**Homo sapiens ITGB5 Integrin beta-5 (entries 1 to 260 of 780)**

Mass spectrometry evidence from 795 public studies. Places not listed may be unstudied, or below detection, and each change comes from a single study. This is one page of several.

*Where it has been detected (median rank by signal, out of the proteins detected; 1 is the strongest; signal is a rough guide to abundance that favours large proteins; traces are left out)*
- UPMM2 cells	rank 190 of 3000 (1 study)
- UPMM3 cells	rank 200 of 3200 (1 study)
- pelvis bone marrow	rank 270 of 5500 (1 study)
- 3D bone model	rank 240 of 3300 (1 study)
- vertebra bone marrow	rank 330 of 5400 (1 study)
- skull bone marrow	rank 330 of 4300 (1 study)
- circulating osteoprogenitor cells	rank 270 of 2900 (1 study)
- occipital artery	rank 360 of 4200 (1 study)
- pelvis	rank 420 of 5400 (1 study)
- iPSC-derived microglia	rank 460 of 6500 (3 studies, 330 to 1900)
- temporal artery	rank 380 of 4200 (1 study)
- Hs 578T cells	rank 510 of 5800 (1 study)
- synovial fibroblasts	rank 570 of 6000 (1 study)
- skull	rank 580 of 5100 (1 study)
- vertebra	rank 620 of 5700 (1 study)
- astrocytes (Homo sapiens with Severe acute respiratory syndrome coronavirus 2)	rank 620 of 5600 (1 study)
- valve interstitial cells	rank 720 of 7600 (1 study)
- renal proximal tubular epithelial cells	rank 740 of 7500 (1 study)
- thoracic aorta	rank 710 of 6800 (1 study)
- renal proximal tubular epithelial cells (Homo sapiens with BK polyomavirus)	rank 760 of 7500 (1 study)
- astrocytes (Homo sapiens with Human immunodeficiency virus 1 with Severe acute respiratory syndrome coronavirus 2)	rank 650 of 5600 (1 study)
- DKFZ-BT66 cells	rank 660 of 5700 (1 study)
- bile duct	rank 600 of 4600 (1 study)
- iPSC-derived cardioids	rank 600 of 4600 (1 study)
- dermal fibroblasts	rank 670 of 5700 (9 studies, middle half 570 to 1000)
- MDA-MB-435 cells	rank 410 of 2000 (1 study)
- DKFZ-BT40 cells	rank 700 of 5600 (1 study)
- placenta barrier model	rank 780 of 7000 (1 study)
- A549 cells (Homo sapiens with Simian adenovirus Y25 with Severe acute respiratory syndrome coronavirus 2)	rank 770 of 6400 (1 study)
- hTERT RPE-1 cells	rank 820 of 7100 (3 studies, 700 to 1900)
- myospheres	rank 510 of 2500 (1 study)
- kidney tubular epithelial cells	rank 1000 of 9200 (1 study)
- SaOS-2 cells	rank 880 of 7000 (1 study)
- ARPE-19 cells	rank 860 of 6600 (2 studies, 170 to 1500)
- carotid atherosclerotic plaque	rank 610 of 3000 (2 studies, 530 to 680)
- A549-hACE2 cells (Homo sapiens with Severe acute respiratory syndrome coronavirus 2)	rank 940 of 6700 (1 study)
- MRC-5 cells	rank 890 of 5900 (1 study)
- A549-hACE2 cells	rank 950 of 6700 (1 study)
- cartilage chondrocytes	rank 650 of 3100 (1 study)
- bone marrow mesenchymal stromal cells	rank 820 of 4800 (2 studies, 730 to 900)
- pancreatic stroma	rank 560 of 2000 (1 study)
- SGBS preadipocytes	rank 640 of 2600 (1 study)
- blood	rank 730 of 3400 (1 study)
- iris	rank 660 of 2800 (1 study)
- NCI-H1975 cells	rank 1200 of 7900 (1 study)
- aortic valve	rank 820 of 3800 (1 study)
- MRC-5 cells (Homo sapiens with Simian adenovirus Y25 with Severe acute respiratory syndrome coronavirus 2)	rank 1000 of 5900 (1 study)
- cervical squamous cell carcinoma cells	rank 1100 of 6300 (1 study)
- WM239A cells	rank 1200 of 7200 (1 study)
- coronary artery smooth muscle cells	rank 830 of 3600 (2 studies, 660 to 1000)
- hepatic stellate cells	rank 1100 of 6400 (1 study)
- carotid artery	rank 660 of 2200 (1 study)
- articular chondrocytes	rank 890 of 4000 (2 studies, 210 to 1600)
- retinal pigment epithelium	rank 1200 of 7100 (1 study)
- NIH:OVCAR-3 cells	rank 1000 of 4900 (1 study)
- monocyte-derived macrophages	rank 1100 of 5700 (7 studies, 63 to 3500)
- SK-MEL-28 cells	rank 1500 of 11000 (1 study)
- platelets	rank 830 of 3300 (6 studies, 330 to 1400)
- neuroblastoma cells	rank 410 of 800 (1 study)
- pericytes (Homo sapiens with Severe acute respiratory syndrome coronavirus 2)	rank 1200 of 6500 (1 study)
- infrarenal aorta	rank 710 of 2300 (1 study)
- iPSC-derived astrocytes	rank 1200 of 6800 (4 studies, 410 to 2700)
- right atrial appendage	rank 930 of 3900 (1 study)
- synovial membrane	rank 1300 of 7000 (1 study)
- pericytes (Homo sapiens with Human immunodeficiency virus 1 with Severe acute respiratory syndrome coronavirus 2)	rank 1300 of 6500 (1 study)
- iPSC-derived macrophages	rank 1100 of 4500 (4 studies, 480 to 3000)
- pericytes	rank 1300 of 6500 (1 study)
- mesenchymal stem cells	rank 1100 of 4800 (4 studies, 890 to 1400)
- PEO1 cells	rank 1300 of 6300 (1 study)
- osteoblasts	rank 1300 of 7100 (1 study)
- proximal tubular epithelial cells	rank 1300 of 6400 (1 study)
- SK-N-SH cells	rank 950 of 3300 (1 study)
- pancreatic cancer cell lines	rank 980 of 3500 (1 study)
- OVCAR-3 cells	rank 1400 of 7300 (3 studies, 220 to 2100)
- cardiac fibroblasts	rank 940 of 3200 (2 studies, 640 to 1200)
- nucleus pulposus	rank 480 of 830 (1 study)
- astrocytes	rank 1200 of 4800 (2 studies, 390 to 1900)
- HK-2 cells	rank 1100 of 4600 (2 studies, 100 to 2200)
- lentoid bodies	rank 1600 of 8700 (1 study)
- SK-N-SH cells (Homo sapiens with Severe acute respiratory syndrome coronavirus 2)	rank 1200 of 4600 (1 study)
- neuroepithelial stem cells	rank 960 of 3200 (1 study)
- RPE1 cells	rank 1000 of 3800 (4 studies, 960 to 1100)
- mitral valve	rank 930 of 3000 (1 study)
- outer annulus fibrosus	rank 660 of 1500 (1 study)
- A549 cells (Homo sapiens with Human adenovirus C serotype 5)	rank 1300 of 5600 (1 study)
- iPSC-derived astrocytes (Homo sapiens with JC polyomavirus)	rank 1500 of 7600 (1 study)
- THP-1 macrophages	rank 980 of 3200 (11 studies, middle half 530 to 1800)
- inner annulus fibrosus	rank 540 of 970 (1 study)
- SCaBER cells	rank 1300 of 5400 (1 study)
- A375R cells	rank 1300 of 5600 (1 study)
- BT-20 cells	rank 1400 of 6000 (2 studies, 740 to 2000)
- BJ fibroblasts	rank 880 of 2500 (1 study)
- myoblasts	rank 920 of 2700 (2 studies, 820 to 1000)
- Tig120 fibroblasts	rank 1000 of 3500 (1 study)
- meninges	rank 990 of 3100 (1 study)
- bladder cancer cell lines	rank 1200 of 4900 (1 study)
- gingival fibroblasts (Homo sapiens with Human alphaherpesvirus 1)	rank 1300 of 5200 (1 study)
- Panc-1 cells	rank 1500 of 6600 (5 studies, 530 to 2500)
- HCCLM3 cells	rank 1400 of 5800 (1 study)
- KURAMOCHI cells	rank 1300 of 5100 (1 study)
- myoblasts (Homo sapiens with Zika virus)	rank 1100 of 3300 (1 study)
- A549 cells (Homo sapiens with Severe acute respiratory syndrome coronavirus 2)	rank 1200 of 4100 (4 studies, 1100 to 1400)
- aortic smooth muscle cells	rank 1300 of 5300 (1 study)
- pancreatic tumor	rank 1300 of 5100 (4 studies, 1000 to 3200)
- A549 cells	rank 1500 of 6200 (27 studies, middle half 1000 to 1800)
- macrophages	rank 1200 of 3900 (1 study)
- bone marrow stromal stem cells	rank 1100 of 3700 (1 study)
- SK-N-SH cells (Homo sapiens with West Nile virus)	rank 1100 of 3200 (1 study)
- cardiac organoids	rank 1400 of 5200 (2 studies, 990 to 1800)
- lung microvascular endothelial cells	rank 1300 of 4600 (1 study)
- A549-ACE2 cells	rank 1500 of 6000 (2 studies)
- Capan-2 cells	rank 1400 of 4900 (1 study)
- Mono-Mac-6 cells	rank 1500 of 6000 (1 study)
- H4 cells	rank 1400 of 5100 (1 study)
- A549 cells (Homo sapiens with Influenza A virus)	rank 1700 of 7100 (4 studies, 1300 to 1700)
- endothelial cells	rank 1300 of 4300 (1 study)
- HFFF2 cells	rank 1600 of 6700 (1 study)
- iPSC-derived endothelial cells	rank 1600 of 6700 (1 study)
- BeWo b30 cells	rank 1300 of 4000 (1 study)
- Hep3B2.1-7 cells	rank 1600 of 6600 (1 study)
- myotubes	rank 1000 of 2500 (3 studies, 880 to 1700)
- endometrial stromal cells	rank 710 of 1300 (1 study)
- NCI-H2030 cells	rank 1500 of 5600 (2 studies, 910 to 2100)
- placental villi (Homo sapiens with Zika virus)	rank 1100 of 3200 (1 study)
- H441 cells	rank 1800 of 7600 (3 studies, 1500 to 3100)
- A549-ACE2 cells (Homo sapiens with Severe acute respiratory syndrome-related coronavirus)	rank 1500 of 5700 (1 study)
- SK-N-SH cells (Homo sapiens with Japanese encephalitis virus)	rank 1200 of 3200 (1 study)
- femoral artery	rank 1200 of 3600 (1 study)
- skeletal muscle myotubes	rank 1200 of 3400 (2 studies, 940 to 1500)
- brown adipocytes	rank 1100 of 3100 (1 study)
- bone marrow stromal cells	rank 1100 of 2800 (2 studies, 640 to 1600)
- lung alveoli	rank 860 of 1700 (1 study)
- SKOV3-IP1 cells	rank 1700 of 6300 (1 study)
- A549-ACE2 cells (Homo sapiens with Severe acute respiratory syndrome coronavirus 2)	rank 1600 of 6000 (2 studies, 1600 to 1700)
- placental villi	rank 1200 of 3200 (1 study)
- BLM cells	rank 1900 of 7700 (1 study)
- OMM2.3 cells	rank 1200 of 3300 (1 study)
- skin fibroblasts	rank 1400 of 4100 (9 studies, middle half 1100 to 1800)
- prostate cancer cells	rank 2100 of 9600 (1 study)
- JJN-3 cells	rank 2000 of 8400 (1 study)
- lung adenocarcinoma cells	rank 1800 of 7100 (2 studies, 1000 to 2700)
- bone marrow mesenchymal stem cells	rank 1400 of 4000 (3 studies, 1200 to 1600)
- SK-MEL-147 cells	rank 2000 of 8000 (1 study)
- induced hepatocytes	rank 1700 of 5900 (1 study)
- patient-derived tumoroids	rank 1800 of 6600 (1 study)
- diffuse intrinsic pontine glioma cells	rank 1400 of 3800 (1 study)
- THP-1 macrophages (Homo sapiens with Vaccinia virus)	rank 1900 of 7200 (1 study)
- pancreatic tumor stroma	rank 990 of 1900 (1 study)
- peripheral blood mononuclear cells	rank 1800 of 6300 (3 studies, 1400 to 3600)
- HFE145 cells	rank 1100 of 2400 (1 study)
- A549 cells (Homo sapiens with Influenza B virus)	rank 1700 of 5300 (1 study)
- trophectoderm-like cells	rank 2100 of 8600 (1 study)
- NLF cells	rank 1400 of 3600 (1 study)
- umbilical vein endothelial cells	rank 1800 of 5900 (3 studies, 970 to 3400)
- HT-29 cells	rank 2000 of 7500 (5 studies, 990 to 3700)
- blood platelets	rank 1300 of 3200 (3 studies, 1300 to 1400)
- ReN-derived astrocytes	rank 1100 of 2300 (1 study)
- 1BR3-hTERT cells	rank 2000 of 7400 (1 study)
- foreskin fibroblasts	rank 1300 of 3000 (3 studies, 1100 to 2000)
- adipose-derived stem cells	rank 1300 of 3100 (1 study)
- 1321N1 cells	rank 2500 of 11000 (1 study)
- cultured adipocytes	rank 1800 of 6000 (1 study)
- iPSC-derived cardiomyocytes	rank 1900 of 6200 (5 studies, 1400 to 3800)
- mature scar	rank 910 of 1400 (1 study)
- NCI-H838 cells	rank 1400 of 3100 (1 study)
- N/TERT-1 keratinocytes	rank 2000 of 6900 (1 study)
- olfactory neuroepithelial cells	rank 1300 of 2900 (1 study)
- microglia	rank 2100 of 7200 (1 study)
- cultured cancer cells	rank 2300 of 8300 (1 study)
- breast tumor	rank 1700 of 4600 (5 studies, 1300 to 2100)
- induced pluripotent stem cells	rank 2200 of 7700 (15 studies, middle half 1800 to 2500)
- muscle-tendon tissue	rank 1400 of 3000 (1 study)
- fibroblastic foci	rank 1100 of 2000 (2 studies, 640 to 1600)
- adipocytes	rank 1500 of 3700 (2 studies, 710 to 2400)
- liver endothelial cells	rank 2300 of 8400 (1 study)
- EA.hy926 cells	rank 2200 of 7900 (2 studies, 2000 to 2500)
- pancreatic islets	rank 1900 of 5800 (2 studies, 1400 to 2500)
- DLD-1 cells	rank 2100 of 6600 (5 studies, 1500 to 4800)
- LM2 cells	rank 2200 of 7400 (1 study)
- KYSE-270 cells	rank 2300 of 8300 (1 study)
- coronary artery endothelial cells	rank 1800 of 4800 (1 study)
- interventricular septum	rank 1900 of 5400 (1 study)
- UM-UC-3 cells	rank 1700 of 4100 (2 studies, 1400 to 1900)
- HFF-1 cells	rank 1800 of 4700 (4 studies, 1400 to 2700)
- Huh7 cells (Homo sapiens with SARS coronavirus)	rank 2100 of 6500 (1 study)
- bone marrow mesenchymal progenitor cells	rank 1500 of 3500 (1 study)
- differentiated neural progenitor cells	rank 2000 of 5900 (1 study)
- aortic endothelial cells	rank 2100 of 6100 (2 studies, 1700 to 2400)
- A431 cells	rank 2400 of 8000 (2 studies, 1200 to 3500)
- fibroblasts	rank 2000 of 5700 (6 studies, 610 to 3500)
- HFF-1 cells (Homo sapiens with Monkeypox virus)	rank 1500 of 3000 (1 study)
- cancer-associated fibroblasts	rank 2200 of 6700 (2 studies, 2100 to 2300)
- U2OS cells	rank 2000 of 5400 (17 studies, middle half 1400 to 2100)
- A-498 cells	rank 2300 of 7400 (1 study)
- meibomian gland carcinoma cells	rank 1700 of 3800 (1 study)
- glomerulus	rank 1200 of 1900 (3 studies, 830 to 2000)
- RT-112 cells	rank 1400 of 2600 (1 study)
- MM6 cells	rank 2100 of 5900 (1 study)
- intrahepatic cholangiocarcinoma cell lines	rank 1400 of 2700 (1 study)
- Ishikawa cells	rank 2200 of 6800 (1 study)
- SU.86.86 cells	rank 2400 of 7900 (1 study)
- SK-MEL-2 cells	rank 2200 of 6600 (1 study)
- Calu-3 cells	rank 2400 of 7400 (2 studies, 1400 to 3400)
- CaOV3 cells	rank 2000 of 5000 (1 study)
- KM12L4a cells	rank 2100 of 5600 (1 study)
- Huh7 cells	rank 2400 of 7400 (9 studies, middle half 2300 to 3800)
- hTERT-BJ-5ta fibroblasts	rank 1400 of 2300 (1 study)
- embryonic stem cells	rank 2400 of 7200 (5 studies, 1500 to 4300)
- blood outgrowth endothelial cells	rank 2600 of 8300 (1 study)
- brain microvascular endothelial cells	rank 2000 of 4900 (5 studies, 1600 to 3300)
- QH cells	rank 1700 of 3500 (1 study)
- exocrine pancreas parenchyma	rank 1400 of 2500 (1 study)
- skin	rank 2000 of 4700 (5 studies, 1500 to 3000)
- subcutaneous adipose tissue	rank 1800 of 3900 (2 studies, 1500 to 2100)
- OVSAHO cells	rank 2000 of 5000 (1 study)
- dermis	rank 1400 of 2500 (2 studies, 1400 to 1500)
- MM.1S cells	rank 2300 of 6100 (4 studies, 440 to 3000)
- THP-1 cells (Homo sapiens with Mycobacterium marinum)	rank 1600 of 3100 (1 study)
- giant cell tumor of bone cells	rank 2400 of 7000 (1 study)
- SU-DIPGXIII cells	rank 1500 of 2600 (1 study)
- SW480 cells	rank 2500 of 7400 (6 studies, 1200 to 4000)
- LS180 cells	rank 3000 of 11000 (1 study)
- Huh7 cells (Homo sapiens with MERS coronavirus)	rank 2400 of 6900 (1 study)
- placenta	rank 1500 of 2500 (1 study)
- SNU-423 cells	rank 2400 of 6600 (1 study)
- MD55A3 cells	rank 2600 of 7700 (1 study)
- MelJuSo cells	rank 2400 of 6700 (1 study)
- NCH82 cells	rank 1500 of 2600 (1 study)
- OCI-AML2 cells	rank 2300 of 6100 (1 study)
- HFFF-TERT fibroblasts (Homo sapiens with human cytomegalovirus)	rank 2300 of 5800 (1 study)
- lung endothelial cells	rank 2700 of 8500 (1 study)
- ovarian tumor	rank 2500 of 7300 (3 studies, 2000 to 2900)
- Calu-3 cells (Homo sapiens with Severe acute respiratory syndrome coronavirus 2)	rank 2600 of 7400 (4 studies, 1800 to 3400)
- Caco-2 cells	rank 2400 of 6300 (2 studies, 2100 to 2700)
- left ventricle	rank 2400 of 6200 (3 studies, 1900 to 2500)
- HFF cells infected with parasites (Toxoplasma gondii with Homo sapiens)	rank 1900 of 4000 (1 study)
- oral squamous cell carcinoma	rank 2000 of 4600 (1 study)
- exocrine pancreas	rank 2500 of 6700 (1 study)
- HFFF-TERT fibroblasts (Homo sapiens with Human betaherpesvirus 5)	rank 2500 of 7000 (2 studies, 2000 to 3100)
- cardiac endothelial cells	rank 2800 of 8400 (1 study)
- meningioma	rank 1400 of 2100 (1 study)
- cardiac microtissue	rank 1800 of 3300 (1 study)
- glioblastoma cells	rank 2500 of 6800 (4 studies, 1700 to 3300)
- MV4-11 cells	rank 2800 of 8400 (2 studies, 2500 to 3100)
- AsPC-1 cells	rank 2200 of 5300 (2 studies, 1900 to 2600)
- HFFF-TERT fibroblasts (Homo sapiens with Vaccinia virus)	rank 2600 of 6900 (2 studies, 1600 to 3500)
- craniopharyngioma	rank 1900 of 3600 (1 study)
- liver spheroids	rank 2400 of 5900 (1 study)
- OCI-AML3 cells	rank 2400 of 6000 (1 study)
- glioma stem cells	rank 2900 of 8500 (2 studies, 2100 to 3600)
- sonicate fluid	rank 1600 of 2700 (1 study)
- breast	rank 2500 of 6600 (2 studies, 1700 to 3300)
- MKN45 cells	rank 1500 of 2400 (1 study)
- EBC-1 cells	rank 2200 of 5000 (2 studies, 1700 to 2700)
- C-28/I2 cells	rank 1900 of 3800 (1 study)
- MDA-MB-231 cells	rank 2400 of 5900 (17 studies, middle half 2100 to 2900)
- OV231 cells	rank 2700 of 7200 (1 study)
- HFFF-TERT fibroblasts	rank 2600 of 6900 (2 studies, 1700 to 3600)
- brain endothelial cells	rank 2900 of 8500 (1 study)
- embryoid bodies	rank 2700 of 7200 (1 study)